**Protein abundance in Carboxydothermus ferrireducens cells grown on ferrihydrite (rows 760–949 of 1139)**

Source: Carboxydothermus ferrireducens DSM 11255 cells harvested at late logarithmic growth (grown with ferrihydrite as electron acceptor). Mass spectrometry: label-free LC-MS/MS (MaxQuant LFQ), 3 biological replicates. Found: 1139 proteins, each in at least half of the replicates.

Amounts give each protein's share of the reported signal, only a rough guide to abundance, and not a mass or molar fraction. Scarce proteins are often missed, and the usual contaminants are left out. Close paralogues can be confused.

| Gene or accession | Protein | Abundance (ppm) | Seen in |
| --- | --- | --- | --- |
| 2510419286CarfeDRAFT_00026560Transposase | 2510419286 CarfeDRAFT_00026560 Transposase | 58 | 3/3 |
| 2510417250CarfeDRAFT_00006050Putativetra | 2510417250 CarfeDRAFT_00006050 Putative translation initiation inhibitor, yjgF family | 58 | 3/3 |
| 2510417076CarfeDRAFT_00004270methylaspar | 2510417076 CarfeDRAFT_00004270 methylaspartate mutase, S subunit | 58 | 3/3 |
| 2510417554CarfeDRAFT_00009110Responsereg | 2510417554 CarfeDRAFT_00009110 Response regulator containing a CheY-like receiver domain and an HD-GYP domain | 58 | 3/3 |
| 2510418571CarfeDRAFT_00019340Trypsin-lik | 2510418571 CarfeDRAFT_00019340 Trypsin-like serine proteases, typically periplasmic, contain C-terminal PDZ domain | 58 | 3/3 |
| 2510417694CarfeDRAFT_00010520secondaryth | 2510417694 CarfeDRAFT_00010520 secondary thiamine-phosphate synthase enzyme | 57 | 3/3 |
| 2510417409CarfeDRAFT_00007660Uncharacter | 2510417409 CarfeDRAFT_00007660 Uncharacterized protein conserved in bacteria | 57 | 3/3 |
| 2510417202CarfeDRAFT_000055703-methyl-2- | 2510417202 CarfeDRAFT_00005570 3-methyl-2-oxobutanoate hydroxymethyltransferase | 57 | 3/3 |
| 2510418634CarfeDRAFT_00019980pseudouridi | 2510418634 CarfeDRAFT_00019980 pseudouridine synthase | 57 | 3/3 |
| 2510418503CarfeDRAFT_00018660phosphoeste | 2510418503 CarfeDRAFT_00018660 phosphoesterase, MJ0936 family | 57 | 3/3 |
| 2510416946CarfeDRAFT_00002940deoxyguanos | 2510416946 CarfeDRAFT_00002940 deoxyguanosinetriphosphate triphosphohydrolase, putative | 57 | 3/3 |
| 2510418504CarfeDRAFT_00018670ATP-depende | 2510418504 CarfeDRAFT_00018670 ATP-dependent nuclease, subunit B | 57 | 3/3 |
| 2510417751CarfeDRAFT_00011100DNApolymera | 2510417751 CarfeDRAFT_00011100 DNA polymerase III, subunit gamma and tau | 57 | 3/3 |
| 2510416681CarfeDRAFT_00000250DsrE/DsrF-l | 2510416681 CarfeDRAFT_00000250 DsrE/DsrF-like family. | 57 | 3/3 |
| 2510419116CarfeDRAFT_00024850CRISPR-asso | 2510419116 CarfeDRAFT_00024850 CRISPR-associated helicase Cas3/CRISPR-associated endonuclease Cas3-HD | 57 | 2/3 |
| 2510416923CarfeDRAFT_00002700protoporphy | 2510416923 CarfeDRAFT_00002700 protoporphyrinogen oxidase | 57 | 3/3 |
| 2510416973CarfeDRAFT_00003220Diadenosine | 2510416973 CarfeDRAFT_00003220 Diadenosine tetraphosphate (Ap4A) hydrolase and other HIT family hydrolases | 56 | 3/3 |
| 2510417471CarfeDRAFT_00008280typeIrestri | 2510417471 CarfeDRAFT_00008280 type I restriction system adenine methylase (hsdM) | 56 | 3/3 |
| 2510416887CarfeDRAFT_000023305 | 2510416887 CarfeDRAFT_00002330 5,10-methenyltetrahydrofolate synthetase | 56 | 3/3 |
| 2510418034CarfeDRAFT_00013950Predictedgl | 2510418034 CarfeDRAFT_00013950 Predicted glycosyltransferases | 55 | 3/3 |
| 2510417729CarfeDRAFT_00010880Uncharacter | 2510417729 CarfeDRAFT_00010880 Uncharacterized conserved protein | 54 | 3/3 |
| 2510417195CarfeDRAFT_00005500Predictedth | 2510417195 CarfeDRAFT_00005500 Predicted thioesterase | 54 | 3/3 |
| 2510418511CarfeDRAFT_00018740hypothetica | 2510418511 CarfeDRAFT_00018740 hypothetical protein | 53 | 3/3 |
| 2510418553CarfeDRAFT_00019160hypothetica | 2510418553 CarfeDRAFT_00019160 hypothetical protein | 53 | 3/3 |
| 2510417367CarfeDRAFT_00007240fattyacid/p | 2510417367 CarfeDRAFT_00007240 fatty acid/phospholipid synthesis protein PlsX | 53 | 3/3 |
| 2510418167CarfeDRAFT_00015290singlestran | 2510418167 CarfeDRAFT_00015290 single stranded DNA-binding protein (ssb) | 52 | 3/3 |
| 2510419065CarfeDRAFT_00024340adenylateki | 2510419065 CarfeDRAFT_00024340 adenylate kinases | 52 | 3/3 |
| 2510416994CarfeDRAFT_00003430ABC-typecob | 2510416994 CarfeDRAFT_00003430 ABC-type cobalamin/Fe3+-siderophores transport systems, ATPase components | 52 | 3/3 |
| 2510417231CarfeDRAFT_00005860conservedhy | 2510417231 CarfeDRAFT_00005860 conserved hypothetical protein, cofD-related | 52 | 3/3 |
| 2510417485CarfeDRAFT_00008420Methyl-acce | 2510417485 CarfeDRAFT_00008420 Methyl-accepting chemotaxis protein | 52 | 3/3 |
| 2510418294CarfeDRAFT_00016560Deoxycytidy | 2510418294 CarfeDRAFT_00016560 Deoxycytidylate deaminase | 51 | 3/3 |
| 2510417073CarfeDRAFT_00004240Benzoyl-CoA | 2510417073 CarfeDRAFT_00004240 Benzoyl-CoA reductase/2-hydroxyglutaryl-CoA dehydratase subunit, BcrC/BadD/HgdB | 50 | 3/3 |
| 2510418400CarfeDRAFT_00017620hypothetica | 2510418400 CarfeDRAFT_00017620 hypothetical protein | 50 | 3/3 |
| 2510417510CarfeDRAFT_00008670twinarginin | 2510417510 CarfeDRAFT_00008670 twin arginine-targeting protein translocase, TatA/E family | 50 | 3/3 |
| 2510418656CarfeDRAFT_00020200pyrimidine- | 2510418656 CarfeDRAFT_00020200 pyrimidine-nucleoside phosphorylase | 50 | 3/3 |
| 2510418822CarfeDRAFT_00021900polysacchar | 2510418822 CarfeDRAFT_00021900 polysaccharide deacetylase family sporulation protein PdaB | 50 | 3/3 |
| 2510417389CarfeDRAFT_00007460Uncharacter | 2510417389 CarfeDRAFT_00007460 Uncharacterized protein conserved in bacteria | 50 | 3/3 |
| 2510419163CarfeDRAFT_00025320ATPphosphor | 2510419163 CarfeDRAFT_00025320 ATP phosphoribosyltransferase | 50 | 3/3 |
| 2510417023CarfeDRAFT_00003740ribonucleas | 2510417023 CarfeDRAFT_00003740 ribonuclease, Rne/Rng family | 49 | 3/3 |
| 2510417690CarfeDRAFT_00010480Predictedtr | 2510417690 CarfeDRAFT_00010480 Predicted transporter component | 49 | 3/3 |
| 2510417720CarfeDRAFT_00010780hypothetica | 2510417720 CarfeDRAFT_00010780 hypothetical protein | 48 | 3/3 |
| 2510417707CarfeDRAFT_00010650cysteinedes | 2510417707 CarfeDRAFT_00010650 cysteine desulfurase family protein | 48 | 3/3 |
| 2510417321CarfeDRAFT_00006770hypothetica | 2510417321 CarfeDRAFT_00006770 hypothetical protein | 48 | 3/3 |
| 2510418842CarfeDRAFT_000221002-keto-4-pe | 2510418842 CarfeDRAFT_00022100 2-keto-4-pentenoate hydratase | 48 | 3/3 |
| 2510417217CarfeDRAFT_00005720ABC-typedip | 2510417217 CarfeDRAFT_00005720 ABC-type dipeptide/oligopeptide/nickel transport systems, permease components | 48 | 2/3 |
| 2510417381CarfeDRAFT_00007380PredictedSA | 2510417381 CarfeDRAFT_00007380 Predicted SAM-dependent methyltransferases | 47 | 3/3 |
| 2510417340CarfeDRAFT_00006960PASTAdomain | 2510417340 CarfeDRAFT_00006960 PASTA domain./Protein kinase domain. | 47 | 3/3 |
| 2510417207CarfeDRAFT_00005620nicotinate- | 2510417207 CarfeDRAFT_00005620 nicotinate-nucleotide pyrophosphorylase | 47 | 3/3 |
| 2510416700CarfeDRAFT_00000450PTSsystem | 2510416700 CarfeDRAFT_00000450 PTS system, fructose-specific, IIB component/PTS system, fructose subfamily, IIC component | 47 | 3/3 |
| 2510417153CarfeDRAFT_00005050Predictedme | 2510417153 CarfeDRAFT_00005050 Predicted membrane protein (DUF2078). | 47 | 3/3 |
| 2510416827CarfeDRAFT_00001730Glycogendeb | 2510416827 CarfeDRAFT_00001730 Glycogen debranching enzyme | 47 | 2/3 |
| 2510418768CarfeDRAFT_00021350hypothetica | 2510418768 CarfeDRAFT_00021350 hypothetical protein | 46 | 3/3 |
| 2510418480CarfeDRAFT_00018420Anaerobicde | 2510418480 CarfeDRAFT_00018420 Anaerobic dehydrogenases, typically selenocysteine-containing | 46 | 3/3 |
| 2510418098CarfeDRAFT_00014600hypothetica | 2510418098 CarfeDRAFT_00014600 hypothetical protein | 46 | 3/3 |
| 2510418434CarfeDRAFT_00017960Uncharacter | 2510418434 CarfeDRAFT_00017960 Uncharacterized conserved protein | 46 | 3/3 |
| 2510418618CarfeDRAFT_00019820tRNA-guanin | 2510418618 CarfeDRAFT_00019820 tRNA-guanine transglycosylase, queuosine-34-forming | 46 | 3/3 |
| 2510417343CarfeDRAFT_00007000riboflavinb | 2510417343 CarfeDRAFT_00007000 riboflavin biosynthesis protein RibD | 46 | 3/3 |
| 2510419084CarfeDRAFT_00024530amidophosph | 2510419084 CarfeDRAFT_00024530 amidophosphoribosyltransferase | 46 | 3/3 |
| 2510416674CarfeDRAFT_00000180cationdiffu | 2510416674 CarfeDRAFT_00000180 cation diffusion facilitator family transporter | 46 | 3/3 |
| 2510419208CarfeDRAFT_00025780Fe-Soxidore | 2510419208 CarfeDRAFT_00025780 Fe-S oxidoreductase | 46 | 3/3 |
| 2510417736CarfeDRAFT_00010950hypothetica | 2510417736 CarfeDRAFT_00010950 hypothetical protein | 46 | 3/3 |
| 2510417809CarfeDRAFT_000116801-deoxy-D-x | 2510417809 CarfeDRAFT_00011680 1-deoxy-D-xylulose-5-phosphate synthase | 46 | 3/3 |
| 2510418131CarfeDRAFT_00014930Uroporphyri | 2510418131 CarfeDRAFT_00014930 Uroporphyrinogen-III synthase | 45 | 3/3 |
| 2510419240CarfeDRAFT_00026100CRISPR-asso | 2510419240 CarfeDRAFT_00026100 CRISPR-associated endoribonuclease Cas6 | 45 | 3/3 |
| 2510416677CarfeDRAFT_00000210amineacidAB | 2510416677 CarfeDRAFT_00000210 amine acid ABC transporter, permease protein, 3-TM region, His/Glu/Gln/Arg/opine family | 45 | 3/3 |
| 2510416705CarfeDRAFT_00000500hypothetica | 2510416705 CarfeDRAFT_00000500 hypothetical protein | 44 | 3/3 |
| 2510417979CarfeDRAFT_00013390Responsereg | 2510417979 CarfeDRAFT_00013390 Response regulator containing CheY-like receiver, AAA-type ATPase, and DNA-binding domains | 44 | 3/3 |
| 2510419227CarfeDRAFT_00025970exopolysacc | 2510419227 CarfeDRAFT_00025970 exopolysaccharide biosynthesis polyprenyl glycosylphosphotransferase | 44 | 3/3 |
| 2510418374CarfeDRAFT_00017360Aspartate/t | 2510418374 CarfeDRAFT_00017360 Aspartate/tyrosine/aromatic aminotransferase | 44 | 3/3 |
| 2510417204CarfeDRAFT_00005590L-aspartate | 2510417204 CarfeDRAFT_00005590 L-aspartate-alpha-decarboxylase | 44 | 2/3 |
| 2510418507CarfeDRAFT_00018700ABC-typetra | 2510418507 CarfeDRAFT_00018700 ABC-type transport system, involved in lipoprotein release, permease component | 44 | 3/3 |
| 2510418463CarfeDRAFT_00018250Branched-ch | 2510418463 CarfeDRAFT_00018250 Branched-chain amino acid ABC-type transport system, permease components | 44 | 3/3 |
| 2510417018CarfeDRAFT_00003690ObgfamilyGT | 2510417018 CarfeDRAFT_00003690 Obg family GTPase CgtA | 43 | 3/3 |
| 2510417952CarfeDRAFT_000131202-keto-4-pe | 2510417952 CarfeDRAFT_00013120 2-keto-4-pentenoate hydratase/2-oxohepta-3-ene-1,7-dioic acid hydratase (catechol pathway) | 43 | 3/3 |
| 2510418920CarfeDRAFT_00022890hypothetica | 2510418920 CarfeDRAFT_00022890 hypothetical protein | 42 | 3/3 |
| 2510418275CarfeDRAFT_00016370Transcripti | 2510418275 CarfeDRAFT_00016370 Transcriptional regulator | 42 | 3/3 |
| 2510417778CarfeDRAFT_00011370uracil-xant | 2510417778 CarfeDRAFT_00011370 uracil-xanthine permease | 42 | 2/3 |
| 2510417274CarfeDRAFT_00006300hypothetica | 2510417274 CarfeDRAFT_00006300 hypothetical protein | 42 | 3/3 |
| 2510417704CarfeDRAFT_00010620TIGR00299fa | 2510417704 CarfeDRAFT_00010620 TIGR00299 family protein | 42 | 3/3 |
| 2510417512CarfeDRAFT_00008690molybdenumc | 2510417512 CarfeDRAFT_00008690 molybdenum cofactor synthesis domain | 42 | 3/3 |
| 2510419215CarfeDRAFT_00025850hypothetica | 2510419215 CarfeDRAFT_00025850 hypothetical protein | 42 | 3/3 |
| 2510417786CarfeDRAFT_00011450hypothetica | 2510417786 CarfeDRAFT_00011450 hypothetical protein | 42 | 3/3 |
| 2510417801CarfeDRAFT_00011600Metal-depen | 2510417801 CarfeDRAFT_00011600 Metal-dependent proteases with possible chaperone activity | 41 | 3/3 |
| 2510418451CarfeDRAFT_000181303-hydroxyac | 2510418451 CarfeDRAFT_00018130 3-hydroxyacyl-CoA dehydrogenase | 41 | 3/3 |
| 2510417734CarfeDRAFT_00010930Predictedpe | 2510417734 CarfeDRAFT_00010930 Predicted permeases | 41 | 3/3 |
| 2510417882CarfeDRAFT_00012420seleniumdon | 2510417882 CarfeDRAFT_00012420 selenium donor protein | 41 | 3/3 |
| 2510417895CarfeDRAFT_00012550undecapreny | 2510417895 CarfeDRAFT_00012550 undecaprenyldiphospho-muramoylpentapeptide beta-N-acetylglucosaminyltransferase | 41 | 3/3 |
| 2510417925CarfeDRAFT_00012850D-alanyl-D- | 2510417925 CarfeDRAFT_00012850 D-alanyl-D-alanine carboxypeptidase | 41 | 3/3 |
| 2510418880CarfeDRAFT_000224901-hydroxy-2 | 2510418880 CarfeDRAFT_00022490 1-hydroxy-2-methyl-2-(E)-butenyl 4-diphosphate synthase | 41 | 3/3 |
| 2510416952CarfeDRAFT_00003000FOG:CBSdoma | 2510416952 CarfeDRAFT_00003000 FOG: CBS domain | 41 | 3/3 |
| 2510419247CarfeDRAFT_00026170Aspartate/t | 2510419247 CarfeDRAFT_00026170 Aspartate/tyrosine/aromatic aminotransferase | 40 | 3/3 |
| 2510417579CarfeDRAFT_00009360hypothetica | 2510417579 CarfeDRAFT_00009360 hypothetical protein | 40 | 3/3 |
| 2510417544CarfeDRAFT_00009010PredictedFe | 2510417544 CarfeDRAFT_00009010 Predicted Fe-S oxidoreductases | 40 | 3/3 |
| 2510417870CarfeDRAFT_00012300PASdomainS- | 2510417870 CarfeDRAFT_00012300 PAS domain S-box | 40 | 3/3 |
| 2510417216CarfeDRAFT_00005710ABC-typedip | 2510417216 CarfeDRAFT_00005710 ABC-type dipeptide/oligopeptide/nickel transport systems, permease components | 40 | 3/3 |
| 2510416771CarfeDRAFT_00001170hypothetica | 2510416771 CarfeDRAFT_00001170 hypothetical protein | 40 | 3/3 |
| 2510418627CarfeDRAFT_00019910crossoverju | 2510418627 CarfeDRAFT_00019910 crossover junction endodeoxyribonuclease RuvC | 39 | 3/3 |
| 2510417665CarfeDRAFT_00010230probableS-a | 2510417665 CarfeDRAFT_00010230 probable S-adenosylmethionine-dependent methyltransferase, YraL family | 39 | 3/3 |
| 2510416963CarfeDRAFT_00003120GTP-binding | 2510416963 CarfeDRAFT_00003120 GTP-binding protein Era | 39 | 3/3 |
| 2510417070CarfeDRAFT_00004210hypothetica | 2510417070 CarfeDRAFT_00004210 hypothetical protein | 39 | 3/3 |
| 2510418122CarfeDRAFT_00014840Predictedun | 2510418122 CarfeDRAFT_00014840 Predicted unusual protein kinase | 39 | 3/3 |
| 2510418929CarfeDRAFT_00022980queuosinebi | 2510418929 CarfeDRAFT_00022980 queuosine biosynthesis protein QueC | 38 | 3/3 |
| 2510419091CarfeDRAFT_00024600GMPsynthase |  | 38 | 3/3 |
| 2510418287CarfeDRAFT_00016490peptidechai | 2510418287 CarfeDRAFT_00016490 peptide chain release factor 1 | 38 | 3/3 |
| 2510417950CarfeDRAFT_00013100hypothetica | 2510417950 CarfeDRAFT_00013100 hypothetical protein | 38 | 3/3 |
| 2510419096CarfeDRAFT_00024650Uncharacter | 2510419096 CarfeDRAFT_00024650 Uncharacterized conserved protein | 38 | 3/3 |
| 2510417767CarfeDRAFT_00011260diguanylate | 2510417767 CarfeDRAFT_00011260 diguanylate cyclase (GGDEF) domain/uncharacterized domain HDIG | 38 | 3/3 |
| 2510417953CarfeDRAFT_00013130hypothetica | 2510417953 CarfeDRAFT_00013130 hypothetical protein | 38 | 3/3 |
| 2510418767CarfeDRAFT_00021340translation | 2510418767 CarfeDRAFT_00021340 translation initiation factor IF-1 | 38 | 3/3 |
| 2510416895CarfeDRAFT_00002410NAD(P)H-nit | 2510416895 CarfeDRAFT_00002410 NAD(P)H-nitrite reductase | 38 | 3/3 |
| 2510418812CarfeDRAFT_00021800tryptophans | 2510418812 CarfeDRAFT_00021800 tryptophan synthase, alpha subunit | 38 | 3/3 |
| 2510417172CarfeDRAFT_00005250uroporphyri | 2510417172 CarfeDRAFT_00005250 uroporphyrin-III C-methyltransferase | 38 | 3/3 |
| 2510417871CarfeDRAFT_00012310Responsereg | 2510417871 CarfeDRAFT_00012310 Response regulators consisting of a CheY-like receiver domain and a winged-helix DNA-binding domain | 38 | 3/3 |
| 2510418378CarfeDRAFT_00017400MoxR-likeAT | 2510418378 CarfeDRAFT_00017400 MoxR-like ATPases | 37 | 3/3 |
| 2510417793CarfeDRAFT_00011520stageIIIspo | 2510417793 CarfeDRAFT_00011520 stage III sporulation protein AG | 37 | 2/3 |
| 2510418452CarfeDRAFT_00018140acetyl-CoAa | 2510418452 CarfeDRAFT_00018140 acetyl-CoA acetyltransferases | 37 | 3/3 |
| 2510418216CarfeDRAFT_00015780Predictednu | 2510418216 CarfeDRAFT_00015780 Predicted nucleic-acid-binding protein implicated in transcription termination | 37 | 3/3 |
| 2510417422CarfeDRAFT_00007790DNAmismatch | 2510417422 CarfeDRAFT_00007790 DNA mismatch repair protein MutL | 37 | 3/3 |
| 2510417311CarfeDRAFT_00006670Uncharacter | 2510417311 CarfeDRAFT_00006670 Uncharacterized conserved protein | 37 | 3/3 |
| 2510416958CarfeDRAFT_00003070Uncharacter | 2510416958 CarfeDRAFT_00003070 Uncharacterized conserved protein | 37 | 2/3 |
| 2510419175CarfeDRAFT_00025440SsrA-bindin | 2510419175 CarfeDRAFT_00025440 SsrA-binding protein | 36 | 3/3 |
| 2510418373CarfeDRAFT_00017350Zn-dependen | 2510418373 CarfeDRAFT_00017350 Zn-dependent dipeptidase, microsomal dipeptidase homolog | 36 | 3/3 |
| 2510417193CarfeDRAFT_00005460thioredoxin | 2510417193 CarfeDRAFT_00005460 thioredoxin-disulfide reductase | 36 | 2/3 |
| 2510418921CarfeDRAFT_00022900NurAdomain. | 2510418921 CarfeDRAFT_00022900 NurA domain. | 36 | 3/3 |
| 2510416929CarfeDRAFT_00002770Prephenated | 2510416929 CarfeDRAFT_00002770 Prephenate dehydrogenase | 36 | 3/3 |
| 2510418383CarfeDRAFT_00017450Dehydrogena | 2510418383 CarfeDRAFT_00017450 Dehydrogenases with different specificities (related to short-chain alcohol dehydrogenases) | 36 | 3/3 |
| 2510418928CarfeDRAFT_00022970queuosinebi | 2510418928 CarfeDRAFT_00022970 queuosine biosynthesis protein QueD | 36 | 3/3 |
| 2510417814CarfeDRAFT_00011730DNArepairpr | 2510417814 CarfeDRAFT_00011730 DNA repair protein RecN | 36 | 3/3 |
| 2510417087CarfeDRAFT_00004380Trypsin-lik | 2510417087 CarfeDRAFT_00004380 Trypsin-like serine proteases, typically periplasmic, contain C-terminal PDZ domain | 36 | 3/3 |
| 2510417922CarfeDRAFT_00012820Predictedtr | 2510417922 CarfeDRAFT_00012820 Predicted transcriptional regulator | 36 | 2/3 |
| 2510416662CarfeDRAFT_00000060glycineclea | 2510416662 CarfeDRAFT_00000060 glycine cleavage system H protein | 35 | 3/3 |
| 2510416874CarfeDRAFT_00002200Growthinhib | 2510416874 CarfeDRAFT_00002200 Growth inhibitor | 35 | 3/3 |
| 2510418178CarfeDRAFT_00015400GTPasesubun | 2510418178 CarfeDRAFT_00015400 GTPase subunit of restriction endonuclease | 35 | 3/3 |
| 2510418538CarfeDRAFT_00019010hypothetica | 2510418538 CarfeDRAFT_00019010 hypothetical protein | 34 | 2/3 |
| 2510416801CarfeDRAFT_00001470prepilin-ty | 2510416801 CarfeDRAFT_00001470 prepilin-type N-terminal cleavage/methylation domain | 34 | 3/3 |
| 2510418926CarfeDRAFT_00022950hypothetica | 2510418926 CarfeDRAFT_00022950 hypothetical protein | 34 | 3/3 |
| 2510417709CarfeDRAFT_00010670ATPasesinvo | 2510417709 CarfeDRAFT_00010670 ATPases involved in chromosome partitioning | 34 | 2/3 |
| 2510418003CarfeDRAFT_00013630Uncharacter | 2510418003 CarfeDRAFT_00013630 Uncharacterized conserved protein | 34 | 3/3 |
| 2510418696CarfeDRAFT_00020620phosphateAB | 2510418696 CarfeDRAFT_00020620 phosphate ABC transporter, permease protein PstA | 33 | 3/3 |
| 2510418551CarfeDRAFT_00019140Flagellarba | 2510418551 CarfeDRAFT_00019140 Flagellar basal body P-ring biosynthesis protein | 33 | 3/3 |
| 2510417586CarfeDRAFT_00009430Predictedtr | 2510417586 CarfeDRAFT_00009430 Predicted transcriptional regulators | 33 | 3/3 |
| 2510418501CarfeDRAFT_00018640ABC-typemul | 2510418501 CarfeDRAFT_00018640 ABC-type multidrug transport system, ATPase component | 33 | 3/3 |
| 2510418735CarfeDRAFT_00021020Uncharacter | 2510418735 CarfeDRAFT_00021020 Uncharacterized conserved protein | 33 | 3/3 |
| 2510417526CarfeDRAFT_00008830ATPasesinvo | 2510417526 CarfeDRAFT_00008830 ATPases involved in chromosome partitioning | 33 | 3/3 |
| 2510416908CarfeDRAFT_00002550thiamine-ph | 2510416908 CarfeDRAFT_00002550 thiamine-phosphate pyrophosphorylase | 33 | 3/3 |
| 2510417177CarfeDRAFT_00005300sulfurrelay | 2510417177 CarfeDRAFT_00005300 sulfur relay protein, TusE/DsrC/DsvC family | 33 | 2/3 |
| 2510417393CarfeDRAFT_00007500NADH:ubiqui | 2510417393 CarfeDRAFT_00007500 NADH:ubiquinone oxidoreductase subunit 3 (chain A) | 33 | 3/3 |
| 2510418456CarfeDRAFT_000181803-hydroxyac | 2510418456 CarfeDRAFT_00018180 3-hydroxyacyl-CoA dehydrogenase | 33 | 3/3 |
| 2510417916CarfeDRAFT_00012760PASdomainS- | 2510417916 CarfeDRAFT_00012760 PAS domain S-box | 33 | 3/3 |
| 2510417338CarfeDRAFT_0000694023SrRNAm2A2 | 2510417338 CarfeDRAFT_00006940 23S rRNA m2A2503 methyltransferase | 32 | 3/3 |
| 2510418410CarfeDRAFT_00017720RNApolymera | 2510418410 CarfeDRAFT_00017720 RNA polymerase sigma factor, sigma-70 family | 32 | 3/3 |
| 2510416751CarfeDRAFT_00000970PASdomainS- | 2510416751 CarfeDRAFT_00000970 PAS domain S-box | 32 | 3/3 |
| 2510418978CarfeDRAFT_00023470phospho-2-d | 2510418978 CarfeDRAFT_00023470 phospho-2-dehydro-3-deoxyheptonate aldolase | 32 | 3/3 |
| 2510418150CarfeDRAFT_00015120hypothetica | 2510418150 CarfeDRAFT_00015120 hypothetical protein | 31 | 3/3 |
| 2510418738CarfeDRAFT_00021050Enoyl-CoAhy | 2510418738 CarfeDRAFT_00021050 Enoyl-CoA hydratase/carnithine racemase | 31 | 3/3 |
| 2510418971CarfeDRAFT_00023400pseudouridi | 2510418971 CarfeDRAFT_00023400 pseudouridine synthase | 31 | 3/3 |
| 2510417134CarfeDRAFT_00004860Uncharacter | 2510417134 CarfeDRAFT_00004860 Uncharacterized proteins, homologs of lactam utilization protein B | 31 | 3/3 |
| 2510418883CarfeDRAFT_00022520sporulation | 2510418883 CarfeDRAFT_00022520 sporulation integral membrane protein YtvI | 30 | 3/3 |
| 2510418470CarfeDRAFT_00018320single-stra | 2510418470 CarfeDRAFT_00018320 single-stranded-DNA-specific exonuclease RecJ | 30 | 2/3 |
| 2510417686CarfeDRAFT_00010440Small-condu | 2510417686 CarfeDRAFT_00010440 Small-conductance mechanosensitive channel | 30 | 3/3 |
| 2510416802CarfeDRAFT_00001480hypothetica | 2510416802 CarfeDRAFT_00001480 hypothetical protein | 30 | 3/3 |
| 2510417387CarfeDRAFT_0000744016SrRNAproc | 2510417387 CarfeDRAFT_00007440 16S rRNA processing protein RimM | 30 | 3/3 |
| 2510417123CarfeDRAFT_00004750Uncharacter | 2510417123 CarfeDRAFT_00004750 Uncharacterized protein conserved in bacteria | 30 | 3/3 |
| 2510418105CarfeDRAFT_00014670DnaDandphag | 2510418105 CarfeDRAFT_00014670 DnaD and phage-associated domain | 30 | 3/3 |
| 2510417811CarfeDRAFT_00011700Predictedsu | 2510417811 CarfeDRAFT_00011700 Predicted sugar kinase | 30 | 3/3 |
| 2510418475CarfeDRAFT_00018370Putativereg | 2510418475 CarfeDRAFT_00018370 Putative regulator of cell autolysis | 29 | 3/3 |
| 2510418707CarfeDRAFT_00020730Adenosylcob | 2510418707 CarfeDRAFT_00020730 Adenosyl cobinamide kinase/adenosyl cobinamide phosphate guanylyltransferase | 29 | 3/3 |
| 2510419221CarfeDRAFT_00025910exopolysacc | 2510419221 CarfeDRAFT_00025910 exopolysaccharide biosynthesis polyprenyl glycosylphosphotransferase | 29 | 3/3 |
| 2510417320CarfeDRAFT_00006760CBS-domain- | 2510417320 CarfeDRAFT_00006760 CBS-domain-containing membrane protein | 29 | 2/3 |
| 2510418994CarfeDRAFT_00023630Predictednu | 2510418994 CarfeDRAFT_00023630 Predicted nucleic acid-binding protein, contains PIN domain | 29 | 3/3 |
| 2510417341CarfeDRAFT_00006970ribosomesma | 2510417341 CarfeDRAFT_00006970 ribosome small subunit-dependent GTPase A | 29 | 3/3 |
| 2510418702CarfeDRAFT_00020680Histidinol- | 2510418702 CarfeDRAFT_00020680 Histidinol-phosphate/aromatic aminotransferase and cobyric acid decarboxylase | 29 | 2/3 |
| 2510416803CarfeDRAFT_00001490typeIVpilus | 2510416803 CarfeDRAFT_00001490 type IV pilus assembly protein PilM | 29 | 3/3 |
| 2510418885CarfeDRAFT_00022540undecapreny | 2510418885 CarfeDRAFT_00022540 undecaprenyl diphosphate synthase | 29 | 3/3 |
| 2510417242CarfeDRAFT_00005970N-methylhyd | 2510417242 CarfeDRAFT_00005970 N-methylhydantoinase A/acetone carboxylase, beta subunit | 28 | 3/3 |
| 2510417203CarfeDRAFT_00005580pantoate--b | 2510417203 CarfeDRAFT_00005580 pantoate--beta-alanine ligase | 28 | 3/3 |
| 2510418099CarfeDRAFT_00014610hypothetica | 2510418099 CarfeDRAFT_00014610 hypothetical protein | 28 | 3/3 |
| 2510417460CarfeDRAFT_00008170Fe-Soxidore | 2510417460 CarfeDRAFT_00008170 Fe-S oxidoreductase | 28 | 3/3 |
| 2510419072CarfeDRAFT_00024410PredictedAT | 2510419072 CarfeDRAFT_00024410 Predicted ATPase of the ABC class | 28 | 3/3 |
| 2510417765CarfeDRAFT_00011240Transcripti | 2510417765 CarfeDRAFT_00011240 Transcriptional regulator | 28 | 3/3 |
| 2510417776CarfeDRAFT_00011350hypothetica | 2510417776 CarfeDRAFT_00011350 hypothetical protein | 28 | 3/3 |
| 2510418728CarfeDRAFT_00020950ABC-typeant | 2510418728 CarfeDRAFT_00020950 ABC-type antimicrobial peptide transport system, ATPase component | 28 | 3/3 |
| 2510418349CarfeDRAFT_00017110PredictedZn | 2510418349 CarfeDRAFT_00017110 Predicted Zn-dependent peptidases | 28 | 3/3 |
| 2510419235CarfeDRAFT_00026050CRISPR-asso | 2510419235 CarfeDRAFT_00026050 CRISPR-associated endoribonuclease Cas6 | 27 | 3/3 |
| 2510418684CarfeDRAFT_00020500Dinucleotid | 2510418684 CarfeDRAFT_00020500 Dinucleotide-utilizing enzymes involved in molybdopterin and thiamine biosynthesis family 2 | 27 | 3/3 |
| 2510417201CarfeDRAFT_00005560Uncharacter | 2510417201 CarfeDRAFT_00005560 Uncharacterized conserved protein | 27 | 3/3 |
| 2510418732CarfeDRAFT_00020990ABC-typemul | 2510418732 CarfeDRAFT_00020990 ABC-type multidrug transport system, ATPase component | 27 | 3/3 |
| 2510418819CarfeDRAFT_00021870phospho-2-d | 2510418819 CarfeDRAFT_00021870 phospho-2-dehydro-3-deoxyheptonate aldolase | 27 | 3/3 |
| 2510417556CarfeDRAFT_00009130secondaryth | 2510417556 CarfeDRAFT_00009130 secondary thiamine-phosphate synthase enzyme | 27 | 3/3 |
| 2510417669CarfeDRAFT_00010270hypothetica | 2510417669 CarfeDRAFT_00010270 hypothetical protein | 27 | 3/3 |